## Mus musculus Epidermal growth factor receptor substrate 15-like 1 (Eps15l1) (entries 1 to 206 of 413)

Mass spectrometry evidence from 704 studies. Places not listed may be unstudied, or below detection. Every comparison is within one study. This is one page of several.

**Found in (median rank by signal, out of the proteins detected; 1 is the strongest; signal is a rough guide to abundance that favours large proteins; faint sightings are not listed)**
- liver sinusoidal endothelial cells; #370 of 6500 (1 study)
- liver endothelial cells; #340 of 4100 (1 study)
- ML-1 cells; #470 of 7000 (1 study)
- glomeruli; #710 of 9700 (1 study)
- thalamus; #680 of 8800 (1 study)
- kidney glomerulus; #730 of 8800 (1 study)
- embryo head; #790 of 7400 (1 study)
- prefrontal cortex; #700 of 5600 (4 studies, 310 to 1000)
- aortic arch; #420 of 1900 (2 studies, 400 to 440)
- ovary; #810 of 6900 (2 studies, 360 to 1300)
- cortical neurons (Mus musculus with West Nile virus); #700 of 4800 (1 study)
- MutuDC cells; #840 of 6400 (1 study)
- striatum; #770 of 5400 (8 studies, middle half 580 to 940)
- B16-F10 cells; #920 of 7400 (1 study)
- forebrain; #740 of 4700 (2 studies, 590 to 900)
- reticulocytes; #490 of 2000 (1 study)
- podocytes; #810 of 5500 (2 studies, 720 to 900)
- femur; #890 of 6200 (1 study)
- glomerular endothelial cells; #720 of 4000 (1 study)
- spermatocytes; #960 of 7000 (1 study)
- corpus callosum; #830 of 5100 (2 studies, 740 to 910)
- peritoneal exudate cells; #820 of 4700 (1 study)
- pancreatic epithelial cells; #880 of 5400 (1 study)
- cerebral cortex; #820 of 4500 (15 studies, middle half 690 to 1600)
- lung fibroblasts; #1000 of 7100 (1 study)
- neocortex; #920 of 5100 (1 study)
- pelvis; #1000 of 6100 (1 study)
- intestinal crypts; #830 of 4100 (1 study)
- retinal progenitor cells; #910 of 4700 (1 study)
- B16 cells; #1000 of 5600 (1 study)
- colon epithelial cells; #1000 of 5800 (4 studies, 780 to 2400)
- diaphragm; #1000 of 6100 (1 study)
- brain; #890 of 4400 (45 studies, middle half 680 to 1300)
- forearm bone; #1100 of 6400 (1 study)
- mesangial cells; #820 of 3500 (1 study)
- somites; #1200 of 7500 (1 study)
- cultured hippocampal neurons; #930 of 4400 (1 study)
- anterior presomitic mesoderm; #1200 of 7500 (1 study)
- dorsal root ganglion macrophages; #620 of 1900 (1 study)
- ventral tegmental area; #820 of 3200 (1 study)
- frontal cortex; #1100 of 5400 (2 studies, 720 to 1400)
- posterior presomitic mesoderm; #1300 of 7400 (1 study)
- activated B cells; #1300 of 7800 (2 studies)
- LLC cells; #1100 of 5500 (1 study)
- blood progenitor cells; #1400 of 8300 (1 study)
- peritoneal macrophages; #1300 of 6800 (1 study)
- peritoneal mast cells; #1100 of 4700 (1 study)
- lung; #1200 of 5700 (18 studies, middle half 870 to 1700)
- cortical cultures; #810 of 2700 (2 studies, 550 to 1100)
- midbrain; #1100 of 5100 (1 study)
- Th2 cells; #1400 of 7200 (2 studies, 710 to 2000)
- neural retina; #1300 of 6200 (2 studies, 1000 to 1500)
- spleen B cells; #1300 of 5900 (2 studies, 1100 to 1400)
- colon epithelium (Mus musculus with Citrobacter rodentium); #1300 of 6300 (1 study)
- kidney tubules; #1300 of 6100 (2 studies, 1100 to 1500)
- hippocampus; #1100 of 4100 (42 studies, middle half 830 to 1600)
- cardiac outflow tract; #1300 of 6200 (1 study)
- mixed forebrain culture; #960 of 3300 (1 study)
- nucleus accumbens; #970 of 3400 (2 studies, 940 to 1000)
- late 1-cell embryo; #1200 of 5200 (2 studies, 1100 to 1300)
- E0771 cells; #1300 of 6000 (1 study)
- blastocyst; #1100 of 4400 (3 studies, 940 to 1300)
- fibroblasts; #1400 of 6400 (2 studies, 1200 to 1500)
- late 2-cell embryo; #1200 of 5200 (2 studies, 1000 to 1400)
- embryonic cerebral cortex; #1400 of 6200 (2 studies, 1000 to 1700)
- olfactory bulb; #1100 of 3600 (3 studies, 820 to 1200)
- neural stem cells; #1100 of 3700 (4 studies, 650 to 2300)
- hematopoietic stem cells; #1200 of 5100 (2 studies, 670 to 1800)
- bEnd.3 cells; #1300 of 5300 (2 studies, 1200 to 1400)
- hippocampal neurons; #1500 of 7300 (2 studies, 1400 to 1600)
- bone marrow-derived macrophages; #1300 of 5600 (10 studies, middle half 1200 to 1600)
- spermatogonia; #1500 of 7300 (1 study)
- cortical astrocytes; #1500 of 6500 (1 study)
- cerebellum; #1200 of 4500 (10 studies, middle half 970 to 2000)
- lymph node T cells; #1500 of 7000 (1 study)
- pancreatic islets; #1600 of 7200 (4 studies, 1500 to 2400)
- head; #1400 of 5800 (1 study)
- embryo; #1400 of 5400 (2 studies)
- astrocytes; #1500 of 6800 (2 studies, 820 to 2300)
- cortical neurons; #1300 of 4900 (9 studies, middle half 990 to 1600)
- morula; #1200 of 4300 (2 studies, 1200 to 1300)
- 4-cell embryo; #1100 of 3600 (2 studies, 1100 to 1200)
- NSC-34 cells; #1500 of 6300 (1 study)
- 8-cell embryo; #1200 of 3900 (2 studies, 1100 to 1300)
- calvaria; #1300 of 4600 (1 study)
- MII oocytes; #1400 of 5200 (3 studies, 980 to 1400)
- B cells; #1500 of 6000 (3 studies, 520 to 2400)
- activated CD4+ T cells; #1300 of 4600 (2 studies, 1100 to 1500)
- preosteoclasts; #1500 of 5600 (1 study)
- retina; #1300 of 4500 (12 studies, middle half 990 to 1500)
- full-grown oocytes; #1100 of 3200 (2 studies, 840 to 1400)
- dentate gyrus; #1200 of 3800 (2 studies, 1000 to 1400)
- neuroblastoma tumor; #1800 of 8200 (2 studies, 1700 to 1900)
- immortalized macrophages; #1400 of 4900 (1 study)
- left atrium; #1500 of 5500 (1 study)
- hepatocytes; #1600 of 6600 (3 studies, 1500 to 2400)
- cortical cultures (Mus musculus with Human alphaherpesvirus 1); #1300 of 4100 (1 study)
- brain endothelial cells; #1200 of 3700 (6 studies, 500 to 2100)
- tail tendon; #980 of 2300 (1 study)
- skin fibroblasts; #1500 of 5400 (1 study)
- hypothalamus; #1300 of 3900 (9 studies, middle half 1100 to 1400)
- neural progenitor cells; #1400 of 4600 (2 studies, 1200 to 1600)
- right atrium; #1500 of 5500 (1 study)
- spleen; #1700 of 6600 (11 studies, middle half 1100 to 1900)
- monocytic MDSCs; #890 of 1900 (1 study)
- mini-oocytes; #1600 of 6000 (1 study)
- hepatoma cells; #1900 of 8600 (1 study)
- abscess interface (Mus musculus with Staphylococcus aureus); #980 of 2200 (1 study)
- T cells; #1600 of 6100 (3 studies, 1600 to 2200)
- splenic red pulp macrophages; #1700 of 6400 (1 study)
- preCFU-E bone marrow progenitors; #1400 of 4400 (1 study)
- hippocampal CA pyramidal cell layer; #1300 of 3800 (1 study)
- CD4+ T cells; #1700 of 6600 (8 studies, middle half 1300 to 2000)
- CLU177 cells; #1400 of 4100 (1 study)
- kidney cortex; #900 of 1800 (1 study)
- oocytes; #1300 of 3600 (5 studies, 720 to 2000)
- cytotoxic T cells; #1700 of 6600 (5 studies, 1300 to 1800)
- alveolar macrophages; #1400 of 4000 (1 study)
- macrophages; #1600 of 5500 (2 studies)
- KP-1 cells; #1300 of 3600 (1 study)
- muscle; #1300 of 3500 (2 studies, 1000 to 1600)
- Neuro-2a cells; #1600 of 5200 (2 studies, 1300 to 1800)
- thymus; #1900 of 7800 (3 studies, 1600 to 3000)
- epididymal white adipose tissue; #1600 of 5500 (4 studies, 1200 to 1900)
- brainstem; #1600 of 5000 (2 studies, 1400 to 1700)
- kidney abscess (Mus musculus with Staphylococcus aureus); #1000 of 2100 (1 study)
- Hepa 1-6 cells; #2000 of 7800 (1 study)
- subcutaneous white adipose tissue; #1700 of 6100 (3 studies, 1700 to 2000)
- bone marrow pro/pre-B cells; #1500 of 4200 (1 study)
- preMegE bone marrow progenitors; #1500 of 4200 (1 study)
- distal colon; #1800 of 6000 (1 study)
- cortex; #1300 of 3400 (4 studies, 430 to 4000)
- pericytes; #1600 of 5000 (1 study)
- 1-cell embryo; #1100 of 2500 (1 study)
- ileum; #1400 of 3800 (2 studies, 840 to 2000)
- natural killer cells; #1500 of 4600 (2 studies, 1200 to 1900)
- Hoxb8-derived macrophages; #1600 of 5100 (2 studies, 1400 to 1900)
- adipose tissue; #1800 of 6500 (1 study)
- cortico-hippocampal neurons; #1400 of 3800 (1 study)
- heart left ventricle; #1600 of 5000 (3 studies, 1200 to 1600)
- blood basophils; #1400 of 3700 (1 study)
- microglia; #1800 of 6000 (9 studies, middle half 1500 to 2100)
- visceral adipose tissue; #1800 of 6300 (2 studies, 1500 to 2200)
- cerebral microvessels; #1100 of 2300 (1 study)
- motor cortex; #1100 of 2100 (1 study)
- mammary tumor cells; #1200 of 2700 (1 study)
- CD8+ T cells; #1900 of 6600 (13 studies, middle half 1800 to 2000)
- sciatic nerve; #1700 of 5500 (6 studies, 890 to 2900)
- colon; #1600 of 4800 (7 studies, 660 to 2700)
- mast cells; #1900 of 6600 (1 study)
- pluripotent stem cells; #2000 of 7000 (1 study)
- NIH-3T3 cells; #1700 of 5300 (6 studies, 1500 to 2400)
- embryonic stem cells; #1700 of 5000 (24 studies, middle half 1300 to 1900)
- intestine; #1900 of 6000 (4 studies, 1500 to 2400)
- dorsal root ganglion; #2100 of 7900 (3 studies, 540 to 2400)
- primary neurons; #2300 of 9200 (1 study)
- spleen T cells; #1400 of 3300 (1 study)
- dentate gyrus granule cell layer; #1500 of 3700 (1 study)
- C2C12 cells; #1900 of 6100 (2 studies, 1500 to 2300)
- CGR8 cells; #1900 of 6000 (1 study)
- lung tumor; #1700 of 5000 (2 studies, 1400 to 2000)
- medial prefrontal cortex; #1200 of 2400 (1 study)
- tendon; #1300 of 3000 (2 studies, 820 to 1900)
- cochlea; #960 of 1500 (1 study)
- KPK cells; #1500 of 3700 (1 study)
- spinal cord; #1400 of 3300 (5 studies, 1100 to 1900)
- proximal colon; #1900 of 5900 (1 study)
- subcutaneous adipose tissue; #2000 of 6200 (2 studies, 1700 to 2200)
- LM3 cells; #1900 of 5800 (1 study)
- glomerulus; #1600 of 4200 (5 studies, 1300 to 1900)
- 2-cell embryo; #1200 of 2200 (1 study)
- activated splenocytes; #1800 of 5000 (1 study)
- bone marrow neutrophils; #1600 of 4000 (3 studies, 1400 to 2400)
- pancreatic cancer cells; #2100 of 7100 (1 study)
- gonadal white adipocytes; #2200 of 7600 (1 study)
- jejunum; #2200 of 7600 (2 studies, 2100 to 2400)
- heart infarct border zone; #1400 of 2900 (1 study)
- immortalized bone marrow-derived macrophages; #1700 of 4400 (5 studies, 1600 to 2700)
- aorta; #1600 of 4000 (4 studies, 1300 to 2300)
- kidney; #2000 of 5700 (21 studies, middle half 1500 to 2100)
- leukemia stem cells; #2000 of 6100 (2 studies, 1900 to 2200)
- gonadal adipose tissue; #2100 of 6400 (1 study)
- right ventricle; #1800 of 4900 (3 studies, 1600 to 2400)
- primary hepatocytes; #1800 of 4900 (2 studies, 1500 to 2200)
- medial forebrain bundle; #1000 of 1500 (1 study)
- γδT17 cells; #2000 of 6100 (1 study)
- N9 microglia; #2100 of 6300 (1 study)
- Purkinje cells; #1400 of 2600 (1 study)
- RAW264.7 cells; #1900 of 5100 (4 studies, 1100 to 2500)
- caudate putamen; #1000 of 1500 (1 study)
- liver; #1900 of 5100 (72 studies, middle half 1500 to 2400)
- Pfa1 cells; #1700 of 4100 (1 study)
- bone marrow; #1800 of 4400 (4 studies, 1400 to 2500)
- large intestine; #2300 of 7300 (1 study)
- gastruloids; #1900 of 5000 (1 study)
- lung neutrophils; #1700 of 4000 (2 studies, 1200 to 2200)
- spinal cord neural stem cells; #2000 of 5400 (1 study)
- heart; #1700 of 4000 (28 studies, middle half 1400 to 2000)
- stomach; #2400 of 7700 (3 studies, 2100 to 3300)
- muscle stem cells; #2100 of 5900 (2 studies, 2000 to 2200)
- left ventricle; #1900 of 4900 (4 studies, 1600 to 2300)
- alveolar type 2 cells; #1700 of 3700 (1 study)
- round spermatids; #2200 of 6100 (2 studies, 1700 to 2600)
- Ba/F3 cells; #1900 of 4900 (3 studies, 1700 to 2000)
- AML12 cells; #1800 of 4100 (3 studies, 1600 to 2200)
- AML cells; #2100 of 5600 (1 study)